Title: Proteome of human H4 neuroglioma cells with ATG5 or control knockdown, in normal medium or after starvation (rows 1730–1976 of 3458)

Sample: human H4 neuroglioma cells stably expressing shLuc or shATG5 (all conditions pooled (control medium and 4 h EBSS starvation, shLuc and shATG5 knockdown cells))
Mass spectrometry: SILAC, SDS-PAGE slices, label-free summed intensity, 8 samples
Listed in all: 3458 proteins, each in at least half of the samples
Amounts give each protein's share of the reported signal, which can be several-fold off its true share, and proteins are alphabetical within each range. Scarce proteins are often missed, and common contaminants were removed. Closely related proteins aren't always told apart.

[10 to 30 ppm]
symbol	name
AASDHPPT	L-aminoadipate-semialdehyde dehydrogenase-phosphopantetheinyl transferase
ABI1	Abl interactor 1
ACIN1	Apoptotic chromatin condensation inducer in the nucleus
ACSF3	Malonate--CoA ligase ACSF3, mitochondrial
ADGRE5	Adhesion G protein-coupled receptor E5
ADPRS	ADP-ribosylhydrolase ARH3
AMPD2	AMP deaminase 2
ANKFY1	Rabankyrin-5
ANKRD28	Serine/threonine-protein phosphatase 6 regulatory ankyrin repeat subunit A
AP2A2	AP-2 complex subunit alpha-2
AP2S1	AP-2 complex subunit sigma
APOL2	Apolipoprotein L2
APOO	MICOS complex subunit MIC26
APPL1	DCC-interacting protein 13-alpha
ARF5	ADP-ribosylation factor 5
ARFIP1	Arfaptin-1
ARHGEF2	Rho guanine nucleotide exchange factor 2
ARL2	ADP-ribosylation factor-like protein 2
ATL2	Atlastin-2
ATP6V1C1	V-type proton ATPase subunit C 1
BAX	Apoptosis regulator BAX
BCAT2	Branched-chain-amino-acid aminotransferase, mitochondrial
BCS1L	Mitochondrial chaperone BCS1
CAB39	Calcium-binding protein 39
CALU	Calumenin
CARM1	Histone-arginine methyltransferase CARM1
CCDC86	Coiled-coil domain-containing protein 86
CD109	CD109 antigen
CD63	CD63 antigen
CDK11B	Cyclin-dependent kinase 11B
CDK2	Cyclin-dependent kinase 2
CDK7	Cyclin-dependent kinase 7
CEP164	Centrosomal protein of 164 kDa
CERS2	Ceramide synthase 2
CHERP	Calcium homeostasis endoplasmic reticulum protein
CHMP1A	Charged multivesicular body protein 1a
CHMP2A	Charged multivesicular body protein 2a
CHMP5	Charged multivesicular body protein 5
CHTOP	Chromatin target of PRMT1 protein
CLPX	ATP-dependent clpX-like chaperone, mitochondrial
CLTB	Clathrin light chain B
CMC1	COX assembly mitochondrial protein homolog
CNN2	Calponin-2
CNOT9	CCR4-NOT transcription complex subunit 9
COA3	Cytochrome c oxidase assembly factor 3 homolog, mitochondrial
COASY	Bifunctional coenzyme A synthase
COPG2	Coatomer subunit gamma-2
COX20	Cytochrome c oxidase assembly protein COX20, mitochondrial
COX6B1	Cytochrome c oxidase subunit 6B1
CSTF3	Cleavage stimulation factor subunit 3
CUTC	Copper homeostasis protein cutC homolog
DCTN4	Dynactin subunit 4
DCUN1D1	DCN1-like protein 1
DCXR	L-xylulose reductase
DDI2	Protein DDI1 homolog 2
DDRGK1	DDRGK domain-containing protein 1
DHCR7	7-dehydrocholesterol reductase
DHFR	Dihydrofolate reductase
DHX16	Pre-mRNA-splicing factor ATP-dependent RNA helicase DHX16
DHX29	ATP-dependent RNA helicase DHX29
DHX36	ATP-dependent DNA/RNA helicase DHX36
DKC1	H/ACA ribonucleoprotein complex subunit DKC1
DNAJA3	DnaJ homolog subfamily A member 3, mitochondrial
DPM3	Dolichol-phosphate mannosyltransferase subunit 3
DRAP1	Dr1-associated corepressor
DYNLT1	Dynein light chain Tctex-type 1
EMC3	ER membrane protein complex subunit 3
ENO2	Gamma-enolase
EPB41L2	Band 4.1-like protein 2
EPS15L1	Epidermal growth factor receptor substrate 15-like 1
ERAP1	Endoplasmic reticulum aminopeptidase 1
ETHE1	Persulfide dioxygenase ETHE1, mitochondrial
EXOSC10	Exosome complex component 10
EXOSC5	Exosome complex component RRP46
EXOSC6	Exosome complex component MTR3
EXOSC7	Exosome complex component RRP42
FADD	FAS-associated death domain protein
FAHD1	Oxaloacetate tautomerase FAHD1, mitochondrial
FBXO22	F-box only protein 22
FLAD1	FAD synthase
FLOT1	Flotillin-1
GAGE2D/GAGE2A/GAGE2E/…	G antigen 2D
GATAD2B	Transcriptional repressor p66-beta
GBA1	Lysosomal acid glucosylceramidase
GBE1	1,4-alpha-glucan-branching enzyme
GLMN	Glomulin
GNA11	Guanine nucleotide-binding protein subunit alpha-11
GNL1	Guanine nucleotide-binding protein-like 1
GPD1L	Glycerol-3-phosphate dehydrogenase 1-like protein
GPX8	Probable glutathione peroxidase 8
H1-1	Histone H1.1
HAGH	Hydroxyacylglutathione hydrolase, mitochondrial
HEATR5A	HEAT repeat-containing protein 5A
HERPUD1	Homocysteine-responsive endoplasmic reticulum-resident ubiquitin-like domain member 1 protein
HEXA	Beta-hexosaminidase subunit alpha
HEXIM1	Protein HEXIM1
HIBADH	3-hydroxyisobutyrate dehydrogenase, mitochondrial
HMBS	Porphobilinogen deaminase
HMGA1	High mobility group protein HMG-I/HMG-Y
HMOX2	Heme oxygenase 2
HTRA2	Serine protease HTRA2, mitochondrial
IST1	IST1 homolog
ITGB5	Integrin beta-5
JPT2	Jupiter microtubule associated homolog 2
KGD4	Alpha-ketoglutarate dehydrogenase component 4
KPNA1	Importin subunit alpha-5
LIG3	DNA ligase 3
LRBA	Lipopolysaccharide-responsive and beige-like anchor protein
LYRM7	Complex III assembly factor LYRM7
MACF1	Microtubule-actin cross-linking factor 1, isoforms 1/2/3/4/5
MAD2L1	Mitotic spindle assembly checkpoint protein MAD2A
MAGT1	Dolichyl-diphosphooligosaccharide--protein glycosyltransferase subunit MAGT1
MCCC2	Methylcrotonoyl-CoA carboxylase beta chain, mitochondrial
METTL1	tRNA (guanine-N(7)-)-methyltransferase
MMGT1	ER membrane protein complex subunit 5
MRPL14	Large ribosomal subunit protein uL14m
MRPL17	Large ribosomal subunit protein bL17m
MRPL18	Large ribosomal subunit protein uL18m
MRPL4	Large ribosomal subunit protein uL4m
MRPL43	Large ribosomal subunit protein mL43
MRPL48	Large ribosomal subunit protein mL48
MRPL49	Large ribosomal subunit protein mL49
MRPS16	Small ribosomal subunit protein bS16m
MT1M/MT1X/MT1G/…	Metallothionein-1M
MTOR	Serine/threonine-protein kinase mTOR
MTRR	Methionine synthase reductase
MVP	Major vault protein
NCAPH	Condensin complex subunit 2
NCKAP1	Nck-associated protein 1
NDC1	Nucleoporin NDC1
NDRG3	Protein NDRG3
NDUFA12	NADH dehydrogenase [ubiquinone] 1 alpha subcomplex subunit 12
NDUFB10	NADH dehydrogenase [ubiquinone] 1 beta subcomplex subunit 10
NDUFB4	NADH dehydrogenase [ubiquinone] 1 beta subcomplex subunit 4
NDUFS8	NADH dehydrogenase [ubiquinone] iron-sulfur protein 8, mitochondrial
NELFB	Negative elongation factor B
NIF3L1	NIF3-like protein 1
NOB1	RNA-binding protein NOB1
NOP16	Nucleolar protein 16
NOP53	Ribosome biogenesis protein NOP53
NT5DC1	5'-nucleotidase domain-containing protein 1
NUCB2	Nucleobindin-2
NUP153	Nuclear pore complex protein Nup153
NUP188	Nucleoporin NUP188
NUP35	Nucleoporin NUP35
NUP37	Nucleoporin Nup37
NUP54	Nucleoporin p54
NUP85	Nuclear pore complex protein Nup85
NUP88	Nuclear pore complex protein Nup88
OGT	UDP-N-acetylglucosamine--peptide N-acetylglucosaminyltransferase 110 kDa subunit
OSGEP	tRNA N6-adenosine threonylcarbamoyltransferase
OSTF1	Osteoclast-stimulating factor 1
PARVA	Alpha-parvin
PDHX	Pyruvate dehydrogenase protein X component, mitochondrial
PEA15	Astrocytic phosphoprotein PEA-15
PFDN4	Prefoldin subunit 4
PGP	Glycerol-3-phosphate phosphatase
PITRM1	Presequence protease, mitochondrial
PLOD1	Procollagen-lysine,2-oxoglutarate 5-dioxygenase 1
PLOD3	Multifunctional procollagen lysine hydroxylase and glycosyltransferase LH3
PLRG1	Pleiotropic regulator 1
PLS1	Plastin-1
PODXL	Podocalyxin
POLD2	DNA polymerase delta subunit 2
POLDIP3	Polymerase delta-interacting protein 3
POLR2E	DNA-directed RNA polymerases I, II, and III subunit RPABC1
PPIC	Peptidyl-prolyl cis-trans isomerase C
PPIL3	Peptidyl-prolyl cis-trans isomerase-like 3
PREB	Guanine nucleotide-exchange factor SEC12
PRPS2	Ribose-phosphate pyrophosphokinase 2
PSME4	Proteasome activator complex subunit 4
PTPA	Serine/threonine-protein phosphatase 2A activator
PUS1	Pseudouridylate synthase 1 homolog
PVR	Poliovirus receptor
PYM1	Partner of Y14 and mago
QPRT	Nicotinate-nucleotide pyrophosphorylase [carboxylating]
QTRT2	Queuine tRNA-ribosyltransferase accessory subunit 2
RAB13	Ras-related protein Rab-13
RAB3GAP1	Rab3 GTPase-activating protein catalytic subunit
RAB5B	Ras-related protein Rab-5B
RAD23A	UV excision repair protein RAD23 homolog A
RALY	RNA-binding protein Raly
RAP2C/RAP2A	Ras-related protein Rap-2c
REPS1	RalBP1-associated Eps domain-containing protein 1
RFK	Riboflavin kinase
RHOA	Transforming protein RhoA
RHOG	Rho-related GTP-binding protein RhoG
RIDA	2-iminobutanoate/2-iminopropanoate deaminase
RPAP3	RNA polymerase II-associated protein 3
RPL39P5/RPL39	Putative ribosomal protein eL39-like 5
RPS27L	Ribosomal protein eS27-like
RRAS	Ras-related protein R-Ras
RRP1B	Ribosomal RNA processing protein 1 homolog B
SCAMP2	Secretory carrier-associated membrane protein 2
SEC23IP	SEC23-interacting protein
SEC24A	Protein transport protein Sec24A
SEC61G	Protein transport protein Sec61 subunit gamma
SEH1L	Nucleoporin SEH1
SEPHS1	Selenide, water dikinase 1
SEPTIN10	Septin-10
SF3A2	Splicing factor 3A subunit 2
SF3B4	Splicing factor 3B subunit 4
SGPL1	Sphingosine-1-phosphate lyase 1
SH2D4A	SH2 domain-containing protein 4A
SH3BGRL	Adapter SH3BGRL
SH3BGRL3	SH3 domain-binding glutamic acid-rich-like protein 3
SH3GL1	Endophilin-A2
SKIC3	Superkiller complex protein 3
SLC30A7	Zinc transporter 7
SLC39A7	Zinc transporter SLC39A7
SMARCC2	SWI/SNF complex subunit SMARCC2
SMCHD1	Structural maintenance of chromosomes flexible hinge domain-containing protein 1
SMU1	WD40 repeat-containing protein SMU1
SNX1	Sorting nexin-1
SOAT1	Sterol O-acyltransferase 1
SPRYD4	SPRY domain-containing protein 4
SSR3	Translocon-associated protein subunit gamma
STAM	Signal transducing adapter molecule 1
SUMO1	Small ubiquitin-related modifier 1
TAMM41	Phosphatidate cytidylyltransferase, mitochondrial
TFAM	Transcription factor A, mitochondrial
THOC2	THO complex subunit 2
THUMPD1	THUMP domain-containing protein 1
TIMM29	Mitochondrial import inner membrane translocase subunit Tim29
TM9SF2	Transmembrane 9 superfamily member 2
TMED5	Transmembrane emp24 domain-containing protein 5
TMEM11	Transmembrane protein 11, mitochondrial
TMEM214	Transmembrane protein 214
TMEM256	Transmembrane protein 256
TMSB10	Thymosin beta-10
TP53I3	Quinone oxidoreductase PIG3
TPM1	Tropomyosin alpha-1 chain
TRIM33	E3 ubiquitin-protein ligase TRIM33
TRIP6	Thyroid receptor-interacting protein 6
TTC1	Tetratricopeptide repeat protein 1
TXLNA	Alpha-taxilin
TXNDC12	Thioredoxin domain-containing protein 12
UBE2O	(E3-independent) E2 ubiquitin-conjugating enzyme
UBL4A	Ubiquitin-like protein 4A
UFC1	Ubiquitin-fold modifier-conjugating enzyme 1
UROD	Uroporphyrinogen decarboxylase
VPS4B	Vacuolar protein sorting-associated protein 4B
WBP11	WW domain-binding protein 11
YIPF5	Protein YIPF5
YKT6	Synaptobrevin homolog YKT6
ZFR	Zinc finger RNA-binding protein
ZPR1	Zinc finger protein ZPR1